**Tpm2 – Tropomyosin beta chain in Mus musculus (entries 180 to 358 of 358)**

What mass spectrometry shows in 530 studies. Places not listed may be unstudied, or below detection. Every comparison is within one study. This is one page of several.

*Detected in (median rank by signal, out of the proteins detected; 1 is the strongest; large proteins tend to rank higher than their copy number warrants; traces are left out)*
  podocytes	no. 3200 of 7400 (1 study)
  hippocampal graft (Homo sapiens with Mus musculus)	no. 3200 of 7600 (1 study)
  AML cells	no. 2800 of 5600 (1 study)
  Hepa 1-6 cells	no. 2500 of 4500 (1 study)
  cortex	no. 2400 of 4200 (1 study)
  colon epithelium (Mus musculus with Citrobacter rodentium)	no. 3000 of 6300 (1 study)
  blood progenitor cells	no. 3500 of 8300 (1 study)
  late 2-cell embryo	no. 2800 of 5200 (2 studies, 2600 to 3100)
  neural stem cells	no. 3100 of 6000 (2 studies, 1400 to 4800)
  intestinal epithelial cells	no. 3400 of 7300 (1 study)
  retina	no. 2700 of 4400 (3 studies, 600 to 4300)
  cancer-associated fibroblasts	no. 3100 of 5500 (1 study)
  cortico-hippocampal neurons	no. 2600 of 4000 (1 study)
  MII oocytes	no. 3000 of 5200 (2 studies, 2900 to 3200)
  visceral adipose tissue	no. 3400 of 6300 (2 studies, 2300 to 4400)
  cortical neurons	no. 3600 of 7000 (2 studies, 2100 to 5200)
  late 1-cell embryo	no. 3400 of 5200 (2 studies, 3200 to 3600)
  prefrontal cortex	no. 3800 of 6300 (2 studies, 3300 to 4200)
  bone marrow inflammatory monocytes	no. 3900 of 6700 (1 study)
  head	no. 3700 of 5800 (1 study)
  nucleus accumbens	no. 3600 of 5400 (1 study)
  Th2 cells	no. 4500 of 7200 (1 study)
  pluripotent stem cells	no. 4500 of 7000 (1 study)
  mini-oocytes	no. 4200 of 6000 (1 study)
  spermatocytes	no. 4600 of 7000 (1 study)
  hepatoma cells	no. 5200 of 8600 (1 study)

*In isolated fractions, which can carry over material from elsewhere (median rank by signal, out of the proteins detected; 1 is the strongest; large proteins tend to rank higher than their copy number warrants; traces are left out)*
  skeletal muscle, insoluble fraction	no. 8 of 1800 (1 study)
  skeletal muscle, soluble fraction	no. 37 of 3100 (1 study)
  skeletal muscle, myofibrillar fraction	no. 22 of 1100 (1 study)
  mesothelial cells, cytosol	no. 63 of 4200 (1 study)
  triceps brachii muscle, myofibrillar fraction	no. 21 of 460 (1 study)
  C2C12 myotubes, culture medium	no. 37 of 1200 (1 study)
  tail tendon, soluble fraction	no. 55 of 2600 (1 study)
  fibroblasts, culture medium	no. 50 of 1900 (2 studies, 46 to 54)
  C2C12 cells, nucleus	no. 130 of 5800 (1 study)
  skeletal muscle, cytosol	no. 76 of 1500 (1 study)
  lung, nuclear extract	no. 180 of 7400 (1 study)
  embryonic fibroblasts, cytoplasm	no. 110 of 2000 (1 study)
  triceps brachii muscle, soluble fraction	no. 100 of 720 (1 study)
  blood serum, VLDL	no. 130 of 960 (1 study)
  small intestinal epithelial cells, cytosol	no. 310 of 4900 (1 study)
  embryonic fibroblasts, membranes	no. 290 of 3700 (1 study)
  striatum, synaptosomes	no. 450 of 7800 (1 study)
  brown adipose tissue, mitochondria	no. 280 of 2900 (2 studies, 130 to 430)
  sciatic nerve, myelin	no. 170 of 1000 (1 study)
  hepatic stellate cells, membranes	no. 350 of 3900 (1 study)
  brain, RNA-bound proteins (XRNAX)	no. 160 of 670 (1 study)
  9091 pancreatic cancer cells, culture medium	no. 320 of 2700 (1 study)
  bone marrow neutrophils, neutrophil extracellular traps (Mus musculus with SFTS virus)	no. 410 of 4200 (1 study)
  lung, insoluble fraction	no. 290 of 2000 (1 study)
  astrocytes, culture medium	no. 390 of 3400 (1 study)
  small intestinal epithelial cells, membranes	no. 550 of 6400 (1 study)
  C2C12 cells, cytoplasm	no. 600 of 6900 (1 study)
  tail tendon, high salt/SDS extract	no. 260 of 1100 (1 study)
  kidney, nuclear extract	no. 670 of 7200 (1 study)
  mesothelial cells, membranes	no. 640 of 6000 (1 study)
  lung, extracellular vesicles	no. 450 of 2600 (1 study)
  hepatic stellate cells, cytosol	no. 520 of 3100 (1 study)
  lung, soluble fraction	no. 420 of 1900 (1 study)
  brain endothelial cells, culture medium	no. 600 of 2000 (1 study)
  heart left ventricle, soluble fraction	no. 890 of 3800 (1 study)
  cancer-associated fibroblasts, culture medium	no. 860 of 3400 (1 study)
  iKras PDAC cells, OOPS organic phase	no. 790 of 2600 (1 study)
  heart, membranes	no. 1100 of 4900 (1 study)
  liver, membranes	no. 940 of 3400 (1 study)
  spinal cord, insoluble fraction	no. 1000 of 3800 (1 study)
  brain and spinal cord, myelin	no. 1100 of 4400 (1 study)
  gastrocnemius muscle, soluble fraction	no. 1100 of 4300 (1 study)
  bone marrow, membranes	no. 2200 of 8500 (1 study)
  bone marrow, cytoplasm	no. 2100 of 7300 (1 study)

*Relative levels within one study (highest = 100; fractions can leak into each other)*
  mesangial cells 100, podocytes 7, glomerular endothelial cells 2
  skeletal muscle 100, spleen 8, heart 6, kidney 5, down to liver 4
  kidney 100, brain 21, liver 17
  intestinal smooth muscle 100, intestinal crypt (Paneth cell-enriched) 9, intestinal villus 4
  lung 100, spleen 81, thymus 31, kidney 8
  skeletal muscle 100, muscle-tendon junction 75, tendon 37
  cultured microglia 100, microglia 91, BV-2 cells 1
  kidney 100, liver 39, brain 37
  skeletal muscle 100, large intestine 22, stomach 19, small intestine 3, down to brain 1
  paw skin 100, sciatic nerve 71, dorsal root ganglion 6, dorsal spinal cord 1
  cerebellum 100, tectum 83, hippocampus 81, olfactory bulb 79, down to striatum 50
  fractions of 4T1 cells: blebbisomes 100, motile vesicles 13, large extracellular vesicles 11, 2800 g pellet 11, down to small extracellular vesicles 10

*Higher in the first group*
  single pre-implantation mouse embryos; mTOR inhibitor (5 days) vs normal E4.5: 1.6× (n=4)
  cytoplasmic fraction of bone marrow cells from INR leukemic mice co-cultured with bone marrow endothelial cells; Compound 27 Elovl1 inhibitor (5 days) vs vehicle: 1.5× (n=3)
  brain of C57BL/6J mice; 4 weeks vs 1 week of age: 2.4× (n=9)
  C2C12 mouse myoblast cultures; myotubes (72-96 h of differentiation) vs myoblasts (0-24 h of differentiation): 3.6× (n=2)
  C2C12 mouse myoblast cells; Zbed6 knockout vs wild type: 2.3×
  conditioned serum-free medium of differentiated C2C12 myotubes; insulin (10 nM, 6 h) vs untreated: 1.5× (n=5)
  mouse embryonic stem cells (E14TG2a) differentiated towards epiblast-like cells; 48 h of epiblast-like cell induction vs untreated: 16× (n=4)
  mouse embryonic stem cells (E14TG2a) differentiated towards epiblast-like cells; 72 h of epiblast-like cell induction vs untreated: 58× (n=4)
  epiblast-like cells differentiated for 48 h from mouse J1 embryonic stem cells vs naive mouse J1 embryonic stem cells cultured in 2i/LIF; epiblast-like cells (48 h differentiation) vs naive embryonic stem cells, both wild type: 5.1× (n=3)
  hearts of mice; Rbm20-R636Q homozygous (DCM) vs wild type, both given PBS: 2× (n=4)
  NP-40 soluble fraction of left ventricles of 14-17 week old mice; Rbm20 P635L knock-in vs wild type: 1.8× (n=6)
  NP-40 soluble fraction of left ventricles of 14-17 week old mice; Rbm20 R636Q knock-in vs wild type: 1.7× (n=6)
  kidney of adult mice; unilateral ureteral obstruction vs sham operation: 3.4× (n=5)
  kidney of 21-month-old male C57BL/6J mice; young plasma sEV injection vs PBS injection: 1.3× (n=4)
  Slc33a1 knockout KPK mouse lung cancer cells; Slc33a1 knockout with empty vector vs Slc33a1 cDNA add-back: 1.5× (n=3)
  liver of male C57BL/6 mice; CCl4 vs olive oil control: 1.6× (n=3)
  liver tissue of adult male C57BL/6N mice on a chow diet; IMT vs vehicle, both on a chow diet: 1.6× (n=3)
  liver tissue of adult male C57BL/6N mice on a high-fat diet vs liver tissue of adult male C57BL/6N mice on a chow diet; high-fat diet vs chow diet, both vehicle-treated: 1.7× (n=3)
  mouse MBEC4 brain microvascular endothelial cells; low arginine vs normal arginine medium, both with DMSO: 1.9× (n=3)
  mouse MBEC4 brain microvascular endothelial cells; low arginine vs normal arginine medium, both with GCN2iB: 2.3× (n=3)
  mouse MH22a hepatoma cells; tirapazamine-resistant subline (kept in 5 µM tirapazamine) vs parental line: 1.5× (n=3)
  mouse prostate cancer MPC3 cells; RNF185 shRNA knockdown vs empty pLKO vector control: quantified only in RNF185 knockdown (n=3)
  mouse NIH-3T3 fibroblasts; valinomycin with oleic acid vs valinomycin alone: 2.6× (n=3)
  oocytes isolated from mouse ovaries; postnatal day 15 vs day 10: 1.7× (n=6)
  pancreatic islets of female mice; beta-cell Vps41 knockout vs floxed control: 2.3× (n=3)
  primary myoblasts isolated from mouse gastrocnemius muscle and expanded in culture; ERK inhibitor (24 h) vs DMSO: 6.5× (n=3)
  testis of six-week-old male C57 mice; NHWD870 (4 mg/kg, 3 weeks) vs untreated: 1.3× (n=3)
  in vitro polarised CD4+ T cells from spleen and lymph nodes of mice; HDAC1 knockout vs wild type, under classical Th2 polarisation: 1.5× (n=4)

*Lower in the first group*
  secreted proteins in concentrated culture supernatant of mouse 9091 pancreatic cancer cells; trametinib plus nintedanib (3 days) vs untreated: 1.9× (n=3)
  adipocyte-derived extracellular vesicles from epididymal white adipose tissue of male C57BL/6J mice, isolated by ultracentrifugation; obese vs lean mice, ultracentrifugation-isolated AdEVs: quantified only in lean UC (n=4)
  adipocyte-derived extracellular vesicles from epididymal white adipose tissue of male C57BL/6J mice, isolated by size-exclusion chromatography; obese vs lean mice, SEC-isolated AdEVs: quantified only in lean SEC (n=4)
  aorta arch of adult male Ldlr-/- mice; high-fat diet vs normal chow diet: 2× (n=5)
  aorta segments of adult male Apoe-/- mice; angiotensin II infusion vs saline: 1.5× (n=48)
  aorta of Ldlr-deficient mice; high-fat diet vs regular chow diet, 6 months: 2.3× (n=4)
  whole aorta of Srf-floxed mice treated with tamoxifen; smooth muscle Srf knockout vs Cre-negative control: 1.6× (n=6)
  primary B cells from mouse lymph nodes; activated vs naive: 3.3× (n=3)
  CD19+ B cells sorted from lymph nodes of adult C57BL/6 mice; LPS and IL-4 (24 h) vs naive: 8.3× (n=3)
  B cells purified from lymph nodes of adult C57BL/6 mice; anti-IgM + anti-CD40 + IL-4 (40 h) vs naive: 2.3× (n=3)
  single pre-implantation mouse embryos; FOXO inhibitor vs none, both under mTOR inhibitor for 5 days: 1.7× (n=4)
  cerebellum of adult mice; insulin glargine vs vehicle, in Atm knockout: 2.4× (n=3)
  decellularized extracellular matrix of colon from mice; DSS colitis day 10 vs healthy: 5.9× (n=5)
  decellularized extracellular matrix of colon from mice; DSS colitis day 80 vs healthy: 8× (n=5)
  mouse embryonic fibroblasts and early iPSC colonies during reprogramming with Yamanaka factors; day 3 vs day 0 of reprogramming, wild-type: 2.3× (n=3)
  mouse embryonic fibroblasts and early iPSC colonies during reprogramming with Yamanaka factors; day 3 vs day 0 of reprogramming, CYLD-deficient: 4.2× (n=3)
  46C mouse embryonic stem cells; 2i + LIF medium vs serum + LIF medium: 1.6× (n=2)
  mouse E14 embryonic stem cells; mTOR inhibitor (48 h) vs untreated: 2.6× (n=3)
  hippocampus of 10-week-old male mice; CMTR1 conditional knockout (Emx1-Cre) vs wild type: 1.5× (n=4)
  cytoplasmic fraction of livers from 3-month-old C57BL/6 mice; hepatocyte-specific Atg7 knockout vs control: 2.3×
  cytoplasmic fraction of livers from 3-month-old C57BL/6 mice; hepatocyte Atg7 knockout with p62 S351A vs control: 2.4×
  lung of adult male C57BL/6 mice; LPS vs saline control: 1.5× (n=3)
  lung of adult male C57BL/6 mice; LPS plus insulin vs saline control: 1.6× (n=3)
  matrix vesicles isolated from extracellular matrix of MC3T3-E1 mouse osteoblast cultures; day 21 vs day 7 of osteogenic differentiation: 1.4× (n=3)
  mouse embryonic fibroblast (MEF) cells; osmotic stress (sucrose 450 mosm/L, 24 h) vs control medium, both mock transfected: 2.5× (n=5)
  mouse embryonic fibroblast (MEF) cells; osmotic stress (sucrose 450 mosm/L, 24 h) vs control medium, both Bpgm knockdown: 2.6× (n=5)
  CD11b-positive microglia isolated from cerebrum of mice; APP NL-G-F knock-in vs wild type, 12 months old: 1.8× (n=3)
  NIH3T3 mouse fibroblast stable clones expressing human Erk1; Erk1 R84H vs wild-type Erk1, day 3: 1.6× (n=3)
  NIH3T3 mouse fibroblast stable clones expressing human Erk1; day 3 vs day 1 after plating, Erk1 R84H: 1.8× (n=3)
  primary hepatocytes isolated from liver of adult male C57BL/6NTac mice and 2D-cultured vs liver of adult male C57BL/6NTac mice; 24 h 2D culture of primary hepatocytes vs whole liver: 1.8× (n=8)
  mouse RAW264.7 macrophage cells; heat stress vs control: 2.4× (n=3)
  retina of mice; Ddx41 KI/KI knock-in vs wild type: 1.9× (n=3)
  sorted male germ cells from mouse testis; zygotene vs leptotene spermatocytes: 2.2× (n=3)
  superior mesenteric artery of 14-week-old mice; smooth muscle-specific LRP1 knockout vs wild type: 2.5× (n=4)

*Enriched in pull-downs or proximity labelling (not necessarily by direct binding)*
  APEX2 proximity-labelling streptavidin pull-downs from mouse C2C12 myoblasts; Twinkle-K320E-APEX2 vs empty vector: quantified only in K320E-APEX2 (n=3)
  pull-downs with recombinant human FLNc domains from lysates of differentiated mouse C2 myotubes; FLNc d18-21 pull-down vs FLNc d1-3 pull-down: 7× (n=5)
  anti-HDAC6 pull-downs from mouse fibroblast cells; HDAC6 pull-down in wild-type vs HDAC6 knockout cells, both treated with cytochalasin D: 790× (n=3)
  anti-HDAC6 pull-downs from mouse fibroblast cells; HDAC6 pull-down in wild-type vs HDAC6 knockout cells, both treated with MG132: 370× (n=3)
  TurboGFP-Trap pull-downs from mouse IBA brown pre-adipocyte cells with doxycycline-inducible tGFP constructs; TRIB3-tGFP pull-down vs tGFP alone: 2.9× (n=3)

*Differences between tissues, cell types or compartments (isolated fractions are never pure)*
  Mus musculus; brain capillary fraction vs whole brain lysate: 20× higher (n=4)
  Mus musculus; GFP-positive interneurons vs GFP-negative cells, both sham: 2.2× lower (n=6)
  Mus musculus; dorsal spinal cord vs dorsal root ganglia: 5× lower (n=6)
  FACS-sorted cells from mouse embryonic stem cell-derived gastruloids; BFP-positive vs reporter-negative cells: 2.4× lower (n=3)
  FACS-sorted cells from mouse embryonic stem cell-derived gastruloids; RFP-positive vs reporter-negative cells: 1.6× lower (n=3)
  Mus musculus; heart vs skeletal muscle: 16× lower (n=4)
  laser-capture microdissected regions of mouse small intestine; crypt region (Paneth cell-enriched) vs villi: 2.3× higher (n=3)
  laser-capture microdissected regions of mouse small intestine; crypt region (Paneth cell-enriched) vs smooth muscle: 8.8× lower (n=3)
  Mus musculus; kidney vs brain: 4.7× higher (n=2)
  Mus musculus; kidney vs brain: 2.6× higher (n=2)
  Mus musculus nuclear extract; kidney vs liver, ZT4: 11× higher (n=3)
  Mus musculus nuclear extract; kidney vs liver, ZT7: 12× higher (n=3)
  Mus musculus; lung vs kidney: 11× higher (n=3)
  Mus musculus nuclear extract; lung vs liver, ZT7: 22× higher (n=3)
  Mus musculus nuclear extract; lung vs liver, ZT10: 15× higher (n=3)
  Mus musculus; mesangial cells vs endothelial cells: 41× higher (n=5)
  Mus musculus; sorted mast cells vs total peritoneal exudate cells: 2.2× lower (n=6)
  Mus musculus; epithelial cell-enriched fraction vs whole jejunum tissue: 42× lower (n=9)
  soleus muscle of mice, dissected into parts; tendon vs central muscle: 2.7× lower (n=4)
  soleus muscle of mice, dissected into parts; tendon vs muscle-tendon junction: 2.2× lower (n=4)
  Mus musculus; thymus vs spleen: 2.8× lower (n=3)

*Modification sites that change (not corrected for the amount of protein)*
  K149 ubiquitylation (GlyGly on lysine) (P58774): tibialis anterior muscle of adult C57BL/6 mice electroporated with plasmid; MuRF1 overexpression vs empty vector control: 1.6× higher (n=4)
  K205 ubiquitylation (GlyGly on lysine) (P58774): tibialis anterior muscle of adult C57BL/6 mice electroporated with plasmid; MuRF1 overexpression vs empty vector control: 2.4× higher (n=4)
  K213 ubiquitylation (GlyGly on lysine) (P58774): tibialis anterior muscle of adult C57BL/6 mice electroporated with plasmid; MuRF1 overexpression vs empty vector control: 1.9× higher (n=4)
  K37 ubiquitylation (GlyGly on lysine) (P58774): tibialis anterior muscle of adult C57BL/6 mice electroporated with plasmid; MuRF1 overexpression vs empty vector control: 1.9× higher (n=4)
  K48 ubiquitylation (GlyGly on lysine) (P58774): tibialis anterior muscle of adult C57BL/6 mice electroporated with plasmid; MuRF1 overexpression vs empty vector control: 1.6× higher (n=4)
  K51 ubiquitylation (GlyGly on lysine) (P58774): tibialis anterior muscle of adult C57BL/6 mice electroporated with plasmid; MuRF1 overexpression vs empty vector control: 1.8× higher (n=4)
  K65 ubiquitylation (GlyGly on lysine) (P58774): tibialis anterior muscle of adult C57BL/6 mice electroporated with plasmid; MuRF1 overexpression vs empty vector control: 5.2× higher (n=4)
  S179 phosphorylation (P58774): mouse 3T3-L1 adipocytes differentiated in culture; dexamethasone vs untreated, both insulin-stimulated: 1.7× lower (n=4)
  S179 phosphorylation (P58774): mouse 3T3-L1 adipocytes differentiated in culture; TNF vs untreated, both insulin-stimulated: 1.9× higher (n=4)